CNDP2 (Cytosolic non-specific dipeptidase) in Homo sapiens [Q96KP4] (entries 1 to 256 of 1280)

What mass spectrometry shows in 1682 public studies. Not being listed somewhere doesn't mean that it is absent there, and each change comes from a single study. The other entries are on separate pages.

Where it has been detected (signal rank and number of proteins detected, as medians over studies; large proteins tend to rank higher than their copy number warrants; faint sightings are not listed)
- prostate tumor orthograft (Homo sapiens with Mus musculus) | rank 32 of 3000 (1 study)
- kidney tubulointerstitium | rank 50 of 6800 (1 study)
- renal proximal tubular epithelial cells (Homo sapiens with BK polyomavirus) | rank 69 of 7500 (1 study)
- renal proximal tubular epithelial cells | rank 70 of 7500 (1 study)
- kidney | rank 50 of 2700 (10 studies, middle half 34 to 97)
- LP-1 cells | rank 93 of 8100 (1 study)
- OPM-2 cells | rank 130 of 8100 (1 study)
- premotor cortex | rank 88 of 3700 (1 study)
- kidney tubules | rank 100 of 5000 (1 study)
- kidney cortex | rank 82 of 3100 (3 studies, 27 to 130)
- LNCaP cells | rank 100 of 5000 (8 studies, middle half 94 to 120)
- JJN-3 cells | rank 140 of 8400 (1 study)
- RC-K8 cells | rank 130 of 7800 (1 study)
- spleen | rank 86 of 3200 (1 study)
- VCaP cells | rank 120 of 6300 (2 studies, 100 to 140)
- prostate cancer organoids | rank 130 of 7100 (1 study)
- thyroid gland | rank 98 of 4000 (3 studies, 94 to 220)
- ileal surface epithelium | rank 51 of 1100 (1 study)
- brainstem | rank 100 of 4000 (1 study)
- endometrial organoids | rank 53 of 1100 (1 study)
- jejunal enterocytes | rank 130 of 6200 (1 study)
- air-liquid interface bronchial epithelial cultures (Homo sapiens with Rhinovirus C) | rank 75 of 1900 (1 study)
- ileum | rank 100 of 3500 (1 study)
- semen | rank 62 of 1300 (2 studies, 45 to 78)
- mammary xenograft tumor (Homo sapiens with Mus musculus) | rank 160 of 8100 (1 study)
- iPSC-derived macrophages | rank 120 of 4500 (4 studies, 82 to 140)
- prostate tumor xenograft | rank 69 of 1500 (1 study)
- retinal pigment epithelium | rank 150 of 7100 (1 study)
- glioblastoma tumor | rank 100 of 3100 (1 study)
- stem cell-derived cerebral organoids | rank 150 of 5600 (1 study)
- medulla oblongata | rank 110 of 2900 (1 study)
- MM.1S cells | rank 150 of 5600 (8 studies, middle half 130 to 270)
- ACH-3P cells | rank 100 of 2600 (1 study)
- RPMI-8226 cells | rank 140 of 4900 (3 studies, 120 to 280)
- microglia | rank 180 of 7200 (1 study)
- ovarian carcinoma | rank 140 of 4400 (1 study)
- macrophages | rank 130 of 3600 (2 studies, 100 to 150)
- kidney tubular epithelial cells | rank 210 of 9200 (1 study)
- iPSC-derived microglia | rank 150 of 4800 (4 studies, 91 to 200)
- mammary epithelial and breast cancer cell lines | rank 140 of 4300 (1 study)
- colorectal adenoma | rank 160 of 5200 (2 studies, 130 to 180)
- differentiated neural progenitor cells | rank 170 of 5900 (1 study)
- brain | rank 140 of 3800 (7 studies, 100 to 230)
- NCI-H292 cells | rank 100 of 2000 (1 study)
- jejunal mucosa | rank 180 of 6400 (1 study)
- olfactory bulb | rank 130 of 3000 (2 studies, 100 to 150)
- small intestine epithelium | rank 69 of 890 (1 study)
- patient-derived tumoroids | rank 190 of 6600 (1 study)
- substantia nigra | rank 130 of 3200 (4 studies, 120 to 180)
- exocrine pancreas | rank 180 of 5800 (2 studies, 120 to 240)
- terminal ileum | rank 93 of 1500 (1 study)
- upper respiratory tract swabs (Homo sapiens with Severe acute respiratory syndrome coronavirus 2) | rank 83 of 1200 (1 study)
- intestinal epithelial cell monolayers | rank 180 of 5500 (1 study)
- retina | rank 150 of 4100 (2 studies, 85 to 220)
- liver | rank 160 of 4700 (21 studies, middle half 130 to 240)
- neural retina | rank 70 of 810 (1 study)
- LS1034 cells | rank 220 of 7900 (1 study)
- BT-474 cells | rank 200 of 5800 (4 studies, 180 to 530)
- trophectoderm-like cells | rank 240 of 8600 (1 study)
- pancreas | rank 160 of 3600 (6 studies, 120 to 250)
- honeycomb cyst airway | rank 160 of 3500 (1 study)
- intestinal organoid monolayers (Homo sapiens with microbial community) | rank 210 of 6300 (1 study)
- B cells | rank 140 of 2900 (3 studies, 97 to 220)
- maternal-fetal contact region | rank 93 of 1200 (1 study)
- chronic lymphocytic leukemia cells | rank 170 of 3800 (3 studies, 69 to 220)
- choroid plexus organoids | rank 220 of 6300 (1 study)
- seminal plasma | rank 58 of 460 (2 studies, 54 to 63)
- induced neurons | rank 210 of 5900 (5 studies, 150 to 370)
- primary hepatocytes | rank 200 of 4900 (3 studies, 140 to 220)
- naive B cells | rank 160 of 3300 (2 studies, 150 to 170)
- limbal epithelial stem cells | rank 180 of 4100 (1 study)
- circulating osteoprogenitor cells | rank 150 of 2900 (1 study)
- SK-MEL-2 cells | rank 230 of 6600 (1 study)
- frontal cortex | rank 170 of 3500 (6 studies, 110 to 260)
- naive pluripotent stem cells | rank 190 of 4300 (1 study)
- lentoid bodies | rank 260 of 8700 (1 study)
- dorsolateral prefrontal cortex | rank 150 of 2800 (1 study)
- monocyte-derived macrophages | rank 170 of 3400 (11 studies, middle half 110 to 240)
- anterior lens capsule | rank 220 of 5500 (1 study)
- tear fluid | rank 130 of 2100 (8 studies, middle half 120 to 150)
- SW1710 cells | rank 150 of 2500 (1 study)
- peripheral blood mononuclear cells | rank 230 of 5900 (5 studies, 58 to 470)
- SW1463 cells | rank 270 of 8600 (1 study)
- lung tumor | rank 200 of 4700 (5 studies, 130 to 840)
- small airway | rank 150 of 2600 (1 study)
- BeWo b30 cells | rank 190 of 4000 (1 study)
- liver metastasis | rank 250 of 7000 (1 study)
- pancreatic cancer cell lines | rank 180 of 3500 (1 study)
- lymph node perfusate | rank 120 of 1500 (1 study)
- tumor | rank 240 of 6200 (1 study)
- ovarian tumor | rank 260 of 7300 (3 studies, 76 to 320)
- placenta barrier model | rank 260 of 7000 (1 study)
- RPTEC/TERT1 cells | rank 180 of 3300 (2 studies, 160 to 200)
- low-grade serous ovarian cancer cells | rank 180 of 3400 (1 study)
- hESC-derived organoids | rank 270 of 7200 (1 study)
- liver microtissues | rank 120 of 1300 (1 study)
- ocular surface | rank 130 of 1600 (1 study)
- lymph node | rank 140 of 2000 (1 study)
- sperm | rank 160 of 2600 (9 studies, middle half 110 to 270)
- glomerulus | rank 140 of 1800 (5 studies, 71 to 250)
- pancreatic β-like cell spheroids | rank 160 of 2400 (1 study)
- prostate | rank 160 of 2500 (5 studies, 100 to 300)
- mature monocyte-derived dendritic cells (Homo sapiens with human herpesvirus 1) | rank 200 of 3800 (1 study)
- white matter | rank 150 of 2000 (6 studies, 100 to 180)
- breast tumor | rank 190 of 3200 (9 studies, middle half 150 to 260)
- gastric tumor tissue | rank 130 of 1500 (1 study)
- trophoblast stem cells | rank 240 of 5200 (2 studies, 130 to 350)
- H292 cells | rank 140 of 1700 (1 study)
- nasal epithelium ALI culture (Homo sapiens with Severe acute respiratory syndrome coronavirus 2) | rank 220 of 4300 (1 study)
- LUHMES cells | rank 230 of 4700 (2 studies, 150 to 310)
- Calu-3 cells (Homo sapiens with Severe acute respiratory syndrome coronavirus 2) | rank 290 of 7400 (4 studies, 200 to 660)
- enteroids | rank 270 of 6300 (1 study)
- metastatic pancreatic ductal adenocarcinoma tumor | rank 280 of 7000 (1 study)
- mobilized peripheral blood CD34+ cells | rank 310 of 8300 (1 study)
- nasal epithelium ALI culture | rank 220 of 4300 (1 study)
- memory T cells | rank 260 of 5500 (1 study)
- tubulointerstitium | rank 120 of 1300 (1 study)
- bile | rank 160 of 2000 (2 studies, 140 to 170)
- dentate gyrus | rank 240 of 4900 (1 study)
- RMG-1 cells | rank 180 of 2500 (1 study)
- urinary bladder | rank 200 of 3100 (2 studies, 80 to 320)
- iPSC-derived neuronal cells | rank 310 of 7600 (1 study)
- lung adenocarcinoma cells | rank 270 of 5600 (3 studies, 160 to 1500)
- motor cortex | rank 200 of 3000 (1 study)
- MNT-1 cells | rank 280 of 5800 (2 studies, 170 to 380)
- hippocampus | rank 240 of 4100 (4 studies, 180 to 420)
- breast milk | rank 79 of 460 (1 study)
- cultured breast cell line | rank 310 of 6900 (1 study)
- mature monocyte-derived dendritic cells | rank 230 of 3800 (1 study)
- neural stem cells | rank 340 of 8400 (2 studies, 290 to 390)
- SK-BR-3 cells | rank 280 of 5600 (3 studies, 89 to 990)
- MEG-01 cells | rank 320 of 7300 (2 studies, 310 to 340)
- bronchial epithelial cells (Homo sapiens with Severe acute respiratory syndrome-related coronavirus) | rank 280 of 5400 (1 study)
- pancreatic tumor | rank 270 of 5100 (4 studies, 210 to 370)
- QH cells | rank 220 of 3500 (1 study)
- induced pluripotent stem cells | rank 320 of 7000 (20 studies, middle half 220 to 450)
- high-grade glioma | rank 220 of 3500 (2 studies, 160 to 290)
- colon goblet cells | rank 320 of 6800 (1 study)
- trigeminal ganglion | rank 180 of 2300 (1 study)
- lymphoma cell lines | rank 370 of 9100 (1 study)
- naive T cells | rank 290 of 5400 (1 study)
- EBC-1 cells | rank 280 of 5000 (2 studies, 99 to 460)
- Panc-1 cells | rank 300 of 5600 (8 studies, middle half 250 to 320)
- LS180 cells | rank 420 of 11000 (1 study)
- SK-MEL-239 cells | rank 270 of 4700 (1 study)
- leukemic stem/progenitor cells | rank 350 of 7800 (1 study)
- melanoma | rank 350 of 7300 (3 studies, 310 to 460)
- TT cells | rank 360 of 8100 (1 study)
- medulloblastoma | rank 360 of 7700 (2 studies, 320 to 400)
- cortical organoids | rank 280 of 4800 (5 studies, 210 to 480)
- organotypic epidermis | rank 340 of 6700 (1 study)
- iPSC-derived midbrain progenitor cells | rank 340 of 6700 (1 study)
- A-498 cells | rank 300 of 5300 (2 studies, 290 to 310)
- cerebral cortex | rank 280 of 4600 (6 studies, 150 to 350)
- urothelial cells (Homo sapiens with BK polyomavirus) | rank 360 of 7500 (1 study)
- induced regulatory T cells | rank 240 of 3500 (1 study)
- temporal lobe | rank 260 of 3800 (1 study)
- U2OS cells | rank 290 of 5000 (19 studies, middle half 240 to 460)
- GSC456 glioblastoma stem cells | rank 350 of 7000 (1 study)
- thymus | rank 230 of 3100 (1 study)
- urothelial cells | rank 370 of 7500 (1 study)
- exocrine pancreas parenchyma | rank 210 of 2500 (1 study)
- bronchial epithelial cells (Homo sapiens with Severe acute respiratory syndrome coronavirus 2) | rank 310 of 5400 (1 study)
- CD4+CCR6+ T cells | rank 300 of 5000 (1 study)
- lung airway cells | rank 160 of 1500 (1 study)
- occipital cortex | rank 260 of 3800 (1 study)
- endometrium | rank 270 of 4000 (1 study)
- internal thoracic artery endothelial cells | rank 240 of 3000 (1 study)
- hepatocytes | rank 260 of 3500 (7 studies, 150 to 450)
- OCI-AML3 cells | rank 280 of 4300 (3 studies, 160 to 360)
- colon mucosa | rank 270 of 3700 (4 studies, 190 to 310)
- dermal lymphatic endothelial cells | rank 300 of 4600 (1 study)
- epidermis of skin equivalent | rank 260 of 3700 (1 study)
- glomeruli | rank 150 of 1200 (4 studies, 100 to 170)
- monocyte-derived mature dendritic cells (Homo sapiens with Human alphaherpesvirus 1) | rank 270 of 3900 (1 study)
- MM6 cells | rank 340 of 5900 (1 study)
- UPMD2 cells | rank 250 of 3200 (1 study)
- cultured cancer cells | rank 400 of 8300 (1 study)
- lymphoblastoid cells | rank 260 of 3600 (2 studies, 240 to 290)
- iPSC-derived cardiomyocyte differentiation culture | rank 290 of 4400 (1 study)
- thyroid | rank 200 of 1900 (3 studies, 160 to 280)
- B-ALL cells | rank 190 of 1800 (1 study)
- iris | rank 240 of 2800 (1 study)
- pleura | rank 340 of 5500 (1 study)
- pancreatic cancer cells | rank 360 of 6300 (3 studies, 270 to 1100)
- 2-cell embryo | rank 350 of 6100 (1 study)
- HEK293A cells | rank 300 of 4400 (1 study)
- cerebellum | rank 280 of 3700 (5 studies, 140 to 660)
- podocytes | rank 240 of 2700 (2 studies, 210 to 260)
- bronchial epithelial cells | rank 280 of 3700 (3 studies, 260 to 370)
- iPSC-derived retinal pigment epithelium | rank 400 of 7600 (1 study)
- medulloblastoma tumor | rank 420 of 8300 (1 study)
- monocyte-derived mature dendritic cells (Homo sapiens with Human alphaherpesvirus 2) | rank 290 of 3900 (1 study)
- germinal vesicle oocytes | rank 360 of 6000 (1 study)
- MCF7 and T47D cells | rank 400 of 7400 (1 study)
- luminal progenitor cells | rank 350 of 5800 (1 study)
- JeKo-1 cells | rank 340 of 5500 (1 study)
- ACHN cells | rank 270 of 3400 (1 study)
- pancreatic tumor epithelium | rank 260 of 3200 (1 study)
- fibroblasts (Homo sapiens with human cytomegalovirus) | rank 380 of 6600 (1 study)
- 786-O cells | rank 200 of 1900 (2 studies, 200 to 210)
- iPSC-derived cortical neurons | rank 340 of 5500 (2 studies, 220 to 460)
- lung | rank 260 of 3200 (10 studies, middle half 210 to 410)
- intermediate monocytes | rank 300 of 4100 (1 study)
- SCC13 cells | rank 310 of 4400 (1 study)
- HMy2.C1R cells | rank 420 of 7700 (1 study)
- iPS cells | rank 270 of 3400 (5 studies, 210 to 510)
- carotid atherosclerotic plaque | rank 260 of 3000 (2 studies, 230 to 290)
- tumor interstitial fluid | rank 180 of 1400 (2 studies, 140 to 210)
- colon | rank 310 of 4300 (9 studies, middle half 260 to 380)
- Ewing sarcoma cells | rank 410 of 7300 (1 study)
- tear fluid and conjunctival cells | rank 160 of 1100 (1 study)
- mature monocyte-derived dendritic cells (Homo sapiens with human herpesvirus 2) | rank 300 of 3800 (1 study)
- SK-MEL-28 cells | rank 400 of 7000 (2 studies, 340 to 470)
- hepatocyte spheroids | rank 270 of 3200 (3 studies, 170 to 340)
- iPSC-derived neurons | rank 400 of 6800 (6 studies, 280 to 560)
- gastric tumor tissue immune cells | rank 200 of 1600 (1 study)
- pancreatic islets | rank 330 of 4700 (3 studies, 190 to 380)
- OCI-Ly1 cells | rank 430 of 7900 (1 study)
- H9 embryonic stem cells | rank 330 of 4600 (1 study)
- pancreatic duct-like organoids | rank 350 of 5200 (2 studies, 210 to 500)
- HCCLM3 cells | rank 380 of 5800 (1 study)
- BJ fibroblasts | rank 250 of 2500 (1 study)
- ME-1 cells | rank 380 of 5800 (1 study)
- HaCaT cells (Homo sapiens with Human alphaherpesvirus 1) | rank 380 of 5800 (1 study)
- colon organoids | rank 290 of 3300 (3 studies, 240 to 380)
- middle temporal gyrus | rank 280 of 3200 (1 study)
- Mono-Mac-6 cells | rank 390 of 6000 (1 study)
- 143B cells | rank 340 of 4500 (1 study)
- carotid artery | rank 230 of 2200 (1 study)
- AML blasts | rank 380 of 5800 (2 studies, 220 to 550)
- prefrontal cortex | rank 200 of 1600 (3 studies, 67 to 340)
- differentiated neurons | rank 280 of 3200 (1 study)
- UPMM3 cells | rank 290 of 3200 (1 study)
- colorectal tumor | rank 320 of 4000 (5 studies, 260 to 1300)
- duodenum | rank 190 of 1300 (2 studies, 110 to 260)
- KMS-34 cells | rank 350 of 4700 (1 study)
- oocytes | rank 220 of 1900 (1 study)
- blastocyst | rank 390 of 5800 (1 study)
- LNCaP AI cells | rank 420 of 6700 (1 study)
- SK-MEL-147 cells | rank 460 of 8000 (1 study)
- placenta | rank 210 of 1600 (3 studies, 160 to 280)
- monocyte-derived mature dendritic cells | rank 330 of 3900 (1 study)
- bronchoalveolar lavage fluid | rank 230 of 1800 (5 studies, 140 to 380)
- MKL-1 cells (Homo sapiens with Merkel cell polyomavirus) | rank 330 of 3900 (1 study)
- UPMM2 cells | rank 290 of 3000 (1 study)
- MAST109 cells | rank 490 of 8700 (1 study)
- ML-2 cells | rank 400 of 5800 (1 study)
- H4 cells | rank 380 of 5100 (1 study)
- breast | rank 250 of 2300 (6 studies, 120 to 340)
- SNU-C5 cells (Homo sapiens with Escherichia coli) | rank 510 of 9100 (1 study)
- RS4;11 cells | rank 410 of 5800 (1 study)
- colorectal cancer organoids | rank 360 of 4600 (4 studies, 290 to 550)
- hCMEC/D3 cells | rank 400 of 5500 (2 studies, 370 to 420)
- HGEK-16 gingival keratinocytes (Homo sapiens with Aggregatibacter aphrophilus) | rank 310 of 3300 (1 study)
- olfactory neuroepithelial cells | rank 290 of 2900 (1 study)